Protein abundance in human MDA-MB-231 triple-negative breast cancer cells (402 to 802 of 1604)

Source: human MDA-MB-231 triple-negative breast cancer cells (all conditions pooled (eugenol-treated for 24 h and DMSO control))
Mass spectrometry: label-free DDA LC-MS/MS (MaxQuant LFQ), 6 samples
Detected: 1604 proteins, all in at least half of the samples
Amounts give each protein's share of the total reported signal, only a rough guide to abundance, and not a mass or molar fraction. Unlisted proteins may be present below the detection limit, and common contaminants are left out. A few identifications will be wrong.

symbol	description	abundance (%)	seen_in
NOLC1	Nucleolar and coiled-body phosphoprotein 1	0.037	6/6
MAT2A	S-adenosylmethionine synthase isoform type-2	0.037	6/6
EDF1	Endothelial differentiation-related factor 1	0.037	6/6
NPEPPS	Puromycin-sensitive aminopeptidase	0.037	6/6
EIF3J	Eukaryotic translation initiation factor 3 subunit J	0.036	6/6
ILF3	Interleukin enhancer-binding factor 3	0.036	6/6
SUMO2/SUMO4	Small ubiquitin-related modifier 2	0.036	6/6
CTSB	Cathepsin B	0.036	6/6
RBM4/RBM4B	RNA-binding protein 4	0.036	6/6
PRPF19	Pre-mRNA-processing factor 19	0.036	6/6
DNAJA1	DnaJ homolog subfamily A member 1	0.035	6/6
RPS8	Small ribosomal subunit protein eS8	0.035	6/6
ILF2	Interleukin enhancer-binding factor 2	0.035	6/6
RPS20	Small ribosomal subunit protein uS10	0.035	6/6
XPO1	Exportin-1	0.035	6/6
DCTN2	Dynactin subunit 2	0.035	6/6
RCC1	Regulator of chromosome condensation	0.035	6/6
HNRPK	Heterogeneous nuclear ribonucleoprotein K	0.035	4/6
CSRP1	Cysteine and glycine-rich protein 1	0.035	6/6
DARS1	Aspartate--tRNA ligase, cytoplasmic	0.035	6/6
SLIRP	SRA stem-loop-interacting RNA-binding protein, mitochondrial	0.034	6/6
RPS25	Small ribosomal subunit protein eS25	0.034	6/6
ELOB	Elongin-B	0.034	6/6
GLO1	Lactoylglutathione lyase	0.034	6/6
U2AF2	Splicing factor U2AF 65 kDa subunit	0.034	6/6
PSMA1	Proteasome subunit alpha type-1	0.034	6/6
RPS15A	Small ribosomal subunit protein uS8	0.034	6/6
HMGB2	High mobility group protein B2	0.033	6/6
CLTA	Clathrin light chain A	0.033	6/6
EIF2S3/EIF2S3B	Eukaryotic translation initiation factor 2 subunit 3	0.033	6/6
RPL4	Large ribosomal subunit protein uL4	0.033	6/6
BCLAF1	Bcl-2-associated transcription factor 1	0.033	6/6
SRSF10	Serine/arginine-rich splicing factor 10	0.033	6/6
ACAT1	Acetyl-CoA acetyltransferase, mitochondrial	0.033	6/6
COX6B1	Cytochrome c oxidase subunit 6B1	0.032	6/6
UQCRC1	Cytochrome b-c1 complex subunit 1, mitochondrial	0.032	6/6
DDB1	DNA damage-binding protein 1	0.032	6/6
LTA4H	Leukotriene A-4 hydrolase	0.032	6/6
GOT2	Aspartate aminotransferase, mitochondrial	0.032	6/6
GSTP1	Glutathione S-transferase P	0.032	6/6
MCM6	DNA replication licensing factor MCM6	0.032	6/6
CBX5	Chromobox protein homolog 5	0.032	6/6
PTMS	Parathymosin	0.032	6/6
ATP2A2	Sarcoplasmic/endoplasmic reticulum calcium ATPase 2	0.032	6/6
FBXO2	F-box only protein 2	0.031	6/6
PDAP1	28 kDa heat- and acid-stable phosphoprotein	0.031	6/6
BOLA2	BolA-like protein 2	0.031	6/6
SF3A3	Splicing factor 3A subunit 3	0.031	6/6
AIMP1	Aminoacyl tRNA synthase complex-interacting multifunctional protein 1	0.031	6/6
RPS10/RPS10P5	Small ribosomal subunit protein eS10	0.031	6/6
RCN2	Reticulocalbin-2	0.031	6/6
RPL36	Large ribosomal subunit protein eL36	0.031	6/6
PLOD2	Procollagen-lysine,2-oxoglutarate 5-dioxygenase 2	0.031	6/6
EWSR1	RNA-binding protein EWS	0.031	6/6
PPIF	Peptidyl-prolyl cis-trans isomerase F, mitochondrial	0.031	6/6
PRDX3	Thioredoxin-dependent peroxide reductase, mitochondrial	0.031	6/6
LMO7	LIM domain only protein 7	0.031	6/6
MCM3	DNA replication licensing factor MCM3	0.031	6/6
ITGB1	Integrin beta-1	0.031	6/6
LRPAP1	Alpha-2-macroglobulin receptor-associated protein	0.03	6/6
H1-5	Histone H1.5	0.03	6/6
MESD	LRP chaperone MESD	0.03	6/6
TMOD3	Tropomodulin-3	0.03	6/6
ACTR3	Actin-related protein 3	0.03	6/6
WARS1	Tryptophan--tRNA ligase, cytoplasmic	0.03	6/6
OXCT1	Succinyl-CoA:3-ketoacid coenzyme A transferase 1, mitochondrial	0.03	6/6
DNAJA2	DnaJ homolog subfamily A member 2	0.03	6/6
NSUN2	RNA cytosine C(5)-methyltransferase NSUN2	0.03	6/6
CUTA	Protein CutA	0.029	6/6
PDCD6IP	Programmed cell death 6-interacting protein	0.029	6/6
AHSA1	Activator of 90 kDa heat shock protein ATPase homolog 1	0.029	6/6
CDA	Cytidine deaminase	0.029	6/6
PSPC1	Paraspeckle component 1	0.029	6/6
CMPK1	UMP-CMP kinase	0.029	6/6
GARS1	Glycine--tRNA ligase	0.029	6/6
EPRS1	Bifunctional glutamate/proline--tRNA ligase	0.029	6/6
DNAJC8	DnaJ homolog subfamily C member 8	0.029	6/6
CS	Citrate synthase, mitochondrial	0.029	6/6
BAG3	BAG family molecular chaperone regulator 3	0.029	6/6
PPP2R1A	Serine/threonine-protein phosphatase 2A 65 kDa regulatory subunit A alpha isoform	0.029	6/6
CDC37	Hsp90 co-chaperone Cdc37	0.028	6/6
STUB1	E3 ubiquitin-protein ligase CHIP	0.028	6/6
S100A10	Protein S100-A10	0.028	6/6
DFFA	DNA fragmentation factor subunit alpha	0.028	6/6
HPRT1	Hypoxanthine-guanine phosphoribosyltransferase	0.028	6/6
PFDN2	Prefoldin subunit 2	0.028	6/6
RPL29	Large ribosomal subunit protein eL29	0.027	6/6
GMPS	GMP synthase [glutamine-hydrolyzing]	0.027	6/6
SSB	Lupus La protein	0.027	6/6
CRIP2	Cysteine-rich protein 2	0.027	6/6
SRP14	Signal recognition particle 14 kDa protein	0.027	6/6
MDH1	Malate dehydrogenase, cytoplasmic	0.027	6/6
PGM1	Phosphoglucomutase-1	0.027	6/6
EFHD2	EF-hand domain-containing protein D2	0.027	6/6
PFAS	Phosphoribosylformylglycinamidine synthase	0.027	6/6
EZR	Ezrin	0.027	6/6
CPS1	Carbamoyl-phosphate synthase [ammonia], mitochondrial	0.027	6/6
COL5A2	Collagen alpha-2(V) chain	0.027	6/6
RCC2	Protein RCC2	0.027	6/6
PSMA7	Proteasome subunit alpha type-7	0.026	6/6
FAU	Ubiquitin-like FUBI-ribosomal protein eS30 fusion protein	0.026	5/6
FUBP3	Far upstream element-binding protein 3	0.026	6/6
MTHFD1	C-1-tetrahydrofolate synthase, cytoplasmic	0.026	6/6
SNRPG/SNRPGP15	Small nuclear ribonucleoprotein G	0.026	6/6
SNRPD2	Small nuclear ribonucleoprotein Sm D2	0.026	6/6
NSFL1C	NSFL1 cofactor p47	0.026	6/6
MCM2	DNA replication licensing factor MCM2	0.026	6/6
ANXA6	Annexin A6	0.026	6/6
CAND1	Cullin-associated NEDD8-dissociated protein 1	0.026	6/6
MAPRE1	Microtubule-associated protein RP/EB family member 1	0.026	6/6
SRSF9	Serine/arginine-rich splicing factor 9	0.026	6/6
EIF1AX/EIF1AY	Eukaryotic translation initiation factor 1A, X-chromosomal	0.026	6/6
RPL3	Large ribosomal subunit protein uL3	0.026	6/6
EFTUD2	116 kDa U5 small nuclear ribonucleoprotein component	0.026	6/6
KPNA2	Importin subunit alpha-1	0.026	6/6
RPL9	Large ribosomal subunit protein uL6	0.026	6/6
U2AF1	Splicing factor U2AF 35 kDa subunit	0.026	6/6
RAB10	Ras-related protein Rab-10	0.025	6/6
CAD	Multifunctional protein CAD	0.025	6/6
PRRC2C	Protein PRRC2C	0.025	6/6
CAPZB	F-actin-capping protein subunit beta	0.025	6/6
G6PD	Glucose-6-phosphate 1-dehydrogenase	0.025	6/6
TXNDC12	Thioredoxin domain-containing protein 12	0.025	6/6
P4HA2	Prolyl 4-hydroxylase subunit alpha-2	0.025	6/6
MANF	Mesencephalic astrocyte-derived neurotrophic factor	0.025	6/6
UBXN1	UBX domain-containing protein 1	0.025	6/6
RPL27A	Large ribosomal subunit protein uL15	0.025	6/6
RBM14	RNA-binding protein 14	0.025	6/6
PHB2	Prohibitin-2	0.025	6/6
SF3A1	Splicing factor 3A subunit 1	0.025	6/6
VPS35	Vacuolar protein sorting-associated protein 35	0.025	6/6
RPL11	Large ribosomal subunit protein uL5	0.025	6/6
TMPO	Lamina-associated polypeptide 2, isoform alpha	0.024	6/6
RPS2	Small ribosomal subunit protein uS5	0.024	6/6
DNAJB11	DnaJ homolog subfamily B member 11	0.024	6/6
HLA-B	HLA class I histocompatibility antigen, B alpha chain	0.024	6/6
TUBB2A	Tubulin beta-2A chain	0.024	6/6
TUBB6	Tubulin beta-6 chain	0.024	6/6
AHCY	Adenosylhomocysteinase	0.024	6/6
G3BP2	Ras GTPase-activating protein-binding protein 2	0.024	6/6
DAZAP1	DAZ-associated protein 1	0.024	6/6
IDH3A	Isocitrate dehydrogenase [NAD] subunit alpha, mitochondrial	0.024	6/6
MARS1	Methionine--tRNA ligase, cytoplasmic	0.024	6/6
CYB5B	Cytochrome b5 type B	0.024	6/6
SF3B4	Splicing factor 3B subunit 4	0.024	6/6
SNX3	Sorting nexin-3	0.024	6/6
DBN1	Drebrin	0.024	6/6
IPO7	Importin-7	0.024	6/6
RPL28	Large ribosomal subunit protein eL28	0.024	6/6
PABPN1	Polyadenylate-binding protein 2	0.024	6/6
VASP	Vasodilator-stimulated phosphoprotein	0.023	6/6
MARCKS	Myristoylated alanine-rich C-kinase substrate	0.023	6/6
DDX5	Probable ATP-dependent RNA helicase DDX5	0.023	6/6
CAPNS1	Calpain small subunit 1	0.023	6/6
VBP1	Prefoldin subunit 3	0.023	6/6
TIMM13	Mitochondrial import inner membrane translocase subunit Tim13	0.023	6/6
MCM7	DNA replication licensing factor MCM7	0.023	6/6
RUVBL1	RuvB-like 1	0.023	6/6
UQCRB	Cytochrome b-c1 complex subunit 7	0.023	6/6
PDCD6	Programmed cell death protein 6	0.023	6/6
RBM8A	RNA-binding protein 8A	0.023	6/6
SLC1A5	Neutral amino acid transporter B(0)	0.023	6/6
ADGRE5	Adhesion G protein-coupled receptor E5	0.023	6/6
SLC25A10	Mitochondrial dicarboxylate carrier	0.023	6/6
BUB3	Mitotic checkpoint protein BUB3	0.023	6/6
SON	Protein SON	0.023	6/6
RBM3	RNA-binding protein 3	0.023	6/6
NPM3	Nucleoplasmin-3	0.023	6/6
MYDGF	Myeloid-derived growth factor	0.023	6/6
PSMD1	26S proteasome non-ATPase regulatory subunit 1	0.022	6/6
RARS1	Arginine--tRNA ligase, cytoplasmic	0.022	6/6
PPP1CC	Serine/threonine-protein phosphatase PP1-gamma catalytic subunit	0.022	6/6
FHL1	Four and a half LIM domains protein 1	0.022	6/6
RPS24	Small ribosomal subunit protein eS24	0.022	6/6
LRRC47	Leucine-rich repeat-containing protein 47	0.022	6/6
DDT/DDTL	D-dopachrome decarboxylase	0.022	6/6
TXLNA	Alpha-taxilin	0.022	6/6
SNRPC	U1 small nuclear ribonucleoprotein C	0.022	6/6
ACADVL	Very long-chain specific acyl-CoA dehydrogenase, mitochondrial	0.022	6/6
RUVBL2	RuvB-like 2	0.022	6/6
PFDN6	Prefoldin subunit 6	0.022	6/6
SEPTIN9	Septin-9	0.022	6/6
GRPEL1	GrpE protein homolog 1, mitochondrial	0.022	6/6
RPL38	Large ribosomal subunit protein eL38	0.022	6/6
PSMC6	26S proteasome regulatory subunit 10B	0.022	6/6
WDR1	WD repeat-containing protein 1	0.022	6/6
ECH1	Delta(3,5)-Delta(2,4)-dienoyl-CoA isomerase, mitochondrial	0.021	6/6
EIF3F	Eukaryotic translation initiation factor 3 subunit F	0.021	6/6
HEL-S-273	Epididymis secretory protein Li 273	0.021	6/6
ZC3H15	Zinc finger CCCH domain-containing protein 15	0.021	6/6
TPBG	Trophoblast glycoprotein	0.021	6/6
CD55	Complement decay-accelerating factor	0.021	6/6
CLIP1	CAP-Gly domain-containing linker protein 1	0.021	6/6
RPL36A	Large ribosomal subunit protein eL42	0.021	6/6
PPP1R14B	Protein phosphatase 1 regulatory subunit 14B	0.021	6/6
RPL30	Large ribosomal subunit protein eL30	0.021	6/6
ATP5PF	ATP synthase peripheral stalk subunit F6, mitochondrial	0.021	6/6
NUP153	Nuclear pore complex protein Nup153	0.021	6/6
SSR4	Translocon-associated protein subunit delta	0.021	6/6
FKBP3	Peptidyl-prolyl cis-trans isomerase FKBP3	0.021	6/6
GLS	Glutaminase kidney isoform, mitochondrial	0.021	6/6
ADSS2	Adenylosuccinate synthetase isozyme 2	0.021	6/6
RAB1B/RAB1C	Ras-related protein Rab-1B	0.021	6/6
HNRNPR	Heterogeneous nuclear ribonucleoprotein R	0.02	6/6
EIF4A3	Eukaryotic initiation factor 4A-III	0.02	6/6
CRK	Adapter molecule crk	0.02	6/6
GRN	Progranulin	0.02	6/6
GATD3	Glutamine amidotransferase-like class 1 domain-containing protein 3, mitochondrial	0.02	6/6
SNW1	SNW domain-containing protein 1	0.02	6/6
CMBL	Carboxymethylenebutenolidase homolog	0.02	6/6
DENR	Density-regulated protein	0.02	6/6
SERPINB1	Leukocyte elastase inhibitor	0.02	6/6
PGD	6-phosphogluconate dehydrogenase, decarboxylating	0.02	6/6
RPL7	Large ribosomal subunit protein uL30	0.02	6/6
RPL27	Large ribosomal subunit protein eL27	0.02	6/6
SNRPD3	Small nuclear ribonucleoprotein Sm D3	0.02	6/6
PLOD3	Multifunctional procollagen lysine hydroxylase and glycosyltransferase LH3	0.02	6/6
RBM39	RNA-binding protein 39	0.02	6/6
EBNA1BP2	Probable rRNA-processing protein EBP2	0.02	6/6
TOMM34	Mitochondrial import receptor subunit TOM34	0.02	6/6
NCAPH	Condensin complex subunit 2	0.02	6/6
PNP	Purine nucleoside phosphorylase	0.02	6/6
PFDN5	Prefoldin subunit 5	0.019	6/6
DSTN	Destrin	0.019	6/6
IARS1	Isoleucine--tRNA ligase, cytoplasmic	0.019	6/6
ETHE1	Persulfide dioxygenase ETHE1, mitochondrial	0.019	6/6
RPL10A	Large ribosomal subunit protein uL1	0.019	6/6
LAMC1	Laminin subunit gamma-1	0.019	6/6
KHDRBS1	KH domain-containing, RNA-binding, signal transduction-associated protein 1	0.019	6/6
MCM4	DNA replication licensing factor MCM4	0.019	6/6
RPL5	Large ribosomal subunit protein uL18	0.019	6/6
SH3GL1	Endophilin-A2	0.019	6/6
PACSIN2	Protein kinase C and casein kinase substrate in neurons protein 2	0.019	6/6
RPL15	Large ribosomal subunit protein eL15	0.019	6/6
KTN1	Kinectin	0.019	6/6
KARS1	Lysine--tRNA ligase	0.019	6/6
SKIC8	Superkiller complex protein 8	0.019	6/6
ANP32B	Acidic leucine-rich nuclear phosphoprotein 32 family member B	0.019	6/6
PSAT1	Phosphoserine aminotransferase	0.019	6/6
HYPK	Huntingtin-interacting protein K	0.019	6/6
LSM3	U6 snRNA-associated Sm-like protein LSm3	0.019	6/6
COX5B	Cytochrome c oxidase subunit 5B, mitochondrial	0.019	6/6
CAPN2	Calpain-2 catalytic subunit	0.019	6/6
PSMC1	26S proteasome regulatory subunit 4	0.018	6/6
CD59	CD59 glycoprotein	0.018	6/6
MTPN	Myotrophin	0.018	6/6
IDH1	Isocitrate dehydrogenase [NADP] cytoplasmic	0.018	6/6
CTSC	Dipeptidyl peptidase 1	0.018	6/6
COPB1	Coatomer subunit beta	0.018	6/6
RNPEP	Aminopeptidase B	0.018	6/6
SLC7A5	Large neutral amino acids transporter small subunit 1	0.018	6/6
SEPTIN2	Septin-2	0.018	6/6
ERP44	Endoplasmic reticulum resident protein 44	0.018	6/6
CDC5L	Cell division cycle 5-like protein	0.018	6/6
CAV1	Caveolin-1	0.018	6/6
LSM8	U6 snRNA-associated Sm-like protein LSm8	0.018	6/6
SRM	Spermidine synthase	0.018	6/6
PUF60	Poly(U)-binding-splicing factor PUF60	0.018	6/6
PAICS	Bifunctional phosphoribosylaminoimidazole carboxylase/phosphoribosylaminoimidazole succinocarboxamide synthetase	0.018	6/6
SLC2A1	Solute carrier family 2, facilitated glucose transporter member 1	0.018	6/6
COL6A1	Collagen alpha-1(VI) chain	0.018	6/6
DLD	Dihydrolipoyl dehydrogenase, mitochondrial	0.017	6/6
TNPO1	Transportin-1	0.017	6/6
LSM5	U6 snRNA-associated Sm-like protein LSm5	0.017	6/6
PML	Protein PML	0.017	6/6
YARS1	Tyrosine--tRNA ligase, cytoplasmic	0.017	6/6
CSDE1	Cold shock domain-containing protein E1	0.017	6/6
SH3KBP1	SH3 domain-containing kinase-binding protein 1	0.017	6/6
UBE2N/UBE2NL	Ubiquitin-conjugating enzyme E2 N	0.017	6/6
ARPC2	Actin-related protein 2/3 complex subunit 2	0.017	6/6
DNPH1	5-hydroxymethyl-dUMP N-hydrolase	0.017	6/6
HMGA1	High mobility group protein HMG-I/HMG-Y	0.017	6/6
PSMD13	26S proteasome non-ATPase regulatory subunit 13	0.017	6/6
APEX1	DNA repair nuclease/redox regulator APEX1	0.017	6/6
STOML2	Stomatin-like protein 2, mitochondrial	0.017	6/6
RANGAP1	Ran GTPase-activating protein 1	0.017	6/6
LGALS3BP	Galectin-3-binding protein	0.017	6/6
USP5	Ubiquitin carboxyl-terminal hydrolase 5	0.017	6/6
EEF1A2	Elongation factor 1-alpha 2	0.017	6/6
COPG1	Coatomer subunit gamma-1	0.017	6/6
TIMM8A	Mitochondrial import inner membrane translocase subunit Tim8 A	0.017	6/6
RAB7A	Ras-related protein Rab-7a	0.017	6/6
ETFB	Electron transfer flavoprotein subunit beta	0.017	6/6
PNN	Pinin	0.017	6/6
GSN	Gelsolin	0.017	6/6
CSTF2	Cleavage stimulation factor subunit 2	0.016	6/6
LUC7L3	Luc7-like protein 3	0.016	6/6
SRI	Sorcin	0.016	6/6
TFG	Protein TFG	0.016	6/6
AARS1	Alanine--tRNA ligase, cytoplasmic	0.016	6/6
CLNS1A	Methylosome subunit pICln	0.016	6/6
SQSTM1	Sequestosome-1	0.016	6/6
COPB2	Coatomer subunit beta'	0.016	6/6
RPL6	Large ribosomal subunit protein eL6	0.016	6/6
ARPC1B	Actin-related protein 2/3 complex subunit 1B	0.016	6/6
DDX21	Nucleolar RNA helicase 2	0.016	6/6
IRF2BP2	Interferon regulatory factor 2-binding protein 2	0.016	6/6
UBE2I	SUMO-conjugating enzyme UBC9	0.016	6/6
HNRNPH2	Heterogeneous nuclear ribonucleoprotein H2	0.016	6/6
S100A16	Protein S100-A16	0.016	6/6
SGTA	Small glutamine-rich tetratricopeptide repeat-containing protein alpha	0.016	6/6
RPS9	Small ribosomal subunit protein uS4	0.016	6/6
CCDC124	Coiled-coil domain-containing protein 124	0.016	6/6
KIF5B	Kinesin-1 heavy chain	0.016	6/6
EIF5B	Eukaryotic translation initiation factor 5B	0.016	6/6
RPN2	Dolichyl-diphosphooligosaccharide--protein glycosyltransferase subunit 2	0.016	6/6
CHORDC1	Cysteine and histidine-rich domain-containing protein 1	0.016	6/6
CNN2	Calponin-2	0.016	6/6
SNU13	NHP2-like protein 1	0.016	6/6
CPSF6	Cleavage and polyadenylation specificity factor subunit 6	0.016	6/6
NIBAN2	Protein Niban 2	0.016	6/6
NUP62	Nuclear pore glycoprotein p62	0.016	6/6
CHCHD2/CHCHD2P9	Coiled-coil-helix-coiled-coil-helix domain-containing protein 2	0.016	6/6
TARDBP	TAR DNA-binding protein 43	0.016	6/6
NAMPT	Nicotinamide phosphoribosyltransferase	0.016	6/6
DYNLRB1	Dynein light chain roadblock-type 1	0.016	5/6
RPL37A	Large ribosomal subunit protein eL43	0.016	6/6
UQCRFS1/UQCRFS1P1	Cytochrome b-c1 complex subunit Rieske, mitochondrial	0.016	6/6
CIAPIN1	Anamorsin	0.015	6/6
GSPT1	Eukaryotic peptide chain release factor GTP-binding subunit ERF3A	0.015	6/6
GNB2	Guanine nucleotide-binding protein G(I)/G(S)/G(T) subunit beta-2	0.015	6/6
MYH10	Myosin-10	0.015	6/6
SSRP1	FACT complex subunit SSRP1	0.015	6/6
RPS16	Small ribosomal subunit protein uS9	0.015	6/6
RPL35A	Large ribosomal subunit protein eL33	0.015	6/6
PSMB1	Proteasome subunit beta type-1	0.015	6/6
PAFAH1B3	Platelet-activating factor acetylhydrolase IB subunit alpha1	0.015	6/6
RPL39P5/RPL39	Putative ribosomal protein eL39-like 5	0.015	6/6
NUP93	Nuclear pore complex protein Nup93	0.015	6/6
HTATSF1	17S U2 SnRNP complex component HTATSF1	0.015	6/6
PYGL	Glycogen phosphorylase, liver form	0.015	6/6
ZNF207	BUB3-interacting and GLEBS motif-containing protein ZNF207	0.015	6/6
LONP1	Lon protease homolog, mitochondrial	0.015	6/6
LAMP2	Lysosome-associated membrane glycoprotein 2	0.015	6/6
QARS1	Glutamine--tRNA ligase	0.015	6/6
DDOST	Dolichyl-diphosphooligosaccharide--protein glycosyltransferase 48 kDa subunit	0.015	6/6
SF3B1	Splicing factor 3B subunit 1	0.015	6/6
NUP210	Nuclear pore membrane glycoprotein 210	0.015	6/6
RRS1	Ribosome biogenesis regulatory protein homolog	0.015	6/6
FARSB	Phenylalanine--tRNA ligase beta subunit	0.015	6/6
RPS27	Small ribosomal subunit protein eS27	0.015	6/6
RPL26	Large ribosomal subunit protein uL24	0.015	6/6
JPT2	Jupiter microtubule associated homolog 2	0.015	6/6
FDPS	Farnesyl pyrophosphate synthase	0.015	6/6
COL5A1	Collagen alpha-1(V) chain	0.014	6/6
H2AZ2/H2AZ1	Histone H2A.V	0.014	6/6
IPO5	Importin-5	0.014	6/6
CYCS	Cytochrome c	0.014	6/6
PSMC5	26S proteasome regulatory subunit 8	0.014	6/6
ZNRD2	Protein ZNRD2	0.014	6/6
NARS1	Asparagine--tRNA ligase, cytoplasmic	0.014	6/6
P3H1	Prolyl 3-hydroxylase 1	0.014	6/6
CFL2	Cofilin-2	0.014	6/6
VAT1	Synaptic vesicle membrane protein VAT-1 homolog	0.014	6/6
DNAJC9	DnaJ homolog subfamily C member 9	0.014	6/6
ARPC4	Actin-related protein 2/3 complex subunit 4	0.014	6/6
NUP43	Nucleoporin Nup43	0.014	6/6
FARSA	Phenylalanine--tRNA ligase alpha subunit	0.014	6/6
PSMA6	Proteasome subunit alpha type-6	0.014	6/6
ATP5PO	ATP synthase peripheral stalk subunit OSCP, mitochondrial	0.014	6/6
NUTF2	Nuclear transport factor 2	0.014	6/6
SNRNP200	U5 small nuclear ribonucleoprotein 200 kDa helicase	0.014	6/6
GLRX3	Glutaredoxin-3	0.014	6/6
GTF2F1	General transcription factor IIF subunit 1	0.014	6/6
TJP1	Tight junction protein 1	0.014	3/6
RPL10/RPL10L	Large ribosomal subunit protein uL16	0.014	6/6
ENSA	Alpha-endosulfine	0.014	6/6
PSMA4	Proteasome subunit alpha type-4	0.014	6/6
PSMA3	Proteasome subunit alpha type-3	0.014	6/6
DYNC1I2	Cytoplasmic dynein 1 intermediate chain 2	0.014	6/6
APRT	Adenine phosphoribosyltransferase	0.014	6/6
UBE2A	Ubiquitin-conjugating enzyme E2 A	0.013	6/6
RPS11	Small ribosomal subunit protein uS17	0.013	6/6
CDC42	Cell division control protein 42 homolog	0.013	6/6
CD36	Platelet glycoprotein 4	0.013	6/6
ACSL4	Long-chain-fatty-acid--CoA ligase 4	0.013	6/6
LAMP1	Lysosome-associated membrane glycoprotein 1	0.013	6/6
PDHB	Pyruvate dehydrogenase E1 component subunit beta, mitochondrial	0.013	6/6
A8K1J3	UV excision repair protein RAD23	0.013	6/6
PSMC2	26S proteasome regulatory subunit 7	0.013	6/6
PAFAH1B2	Platelet-activating factor acetylhydrolase IB subunit alpha2	0.013	6/6
EIF2S2	Eukaryotic translation initiation factor 2 subunit 2	0.013	6/6
H1-0	Histone H1.0	0.013	6/6
RPL7A	Large ribosomal subunit protein eL8	0.013	6/6
DNAJB1	DnaJ homolog subfamily B member 1	0.013	6/6
ACTR2	Actin-related protein 2	0.013	6/6
PSMD12	26S proteasome non-ATPase regulatory subunit 12	0.013	6/6
AK1	Adenylate kinase isoenzyme 1	0.013	6/6
EIF3C/EIF3CL	Eukaryotic translation initiation factor 3 subunit C	0.013	6/6
TCERG1	Transcription elongation regulator 1	0.013	6/6
ADRM1	Proteasomal ubiquitin receptor ADRM1	0.013	6/6
TOMM40	Mitochondrial import receptor subunit TOM40 homolog	0.013	6/6
PPP2CA/PPP2CB	Serine/threonine-protein phosphatase 2A catalytic subunit alpha isoform	0.013	6/6
CLTB	Clathrin light chain B	0.013	6/6
BZW1	eIF5-mimic protein 2	0.013	6/6
SRSF11	Serine/arginine-rich splicing factor 11	0.013	6/6
NUP155	Nuclear pore complex protein Nup155	0.013	6/6
EIF2S1	Eukaryotic translation initiation factor 2 subunit 1	0.013	6/6
UBQLN2	Ubiquilin-2	0.013	6/6
RPS13	Small ribosomal subunit protein uS15	0.013	6/6
NUFIP2	FMR1-interacting protein NUFIP2	0.013	6/6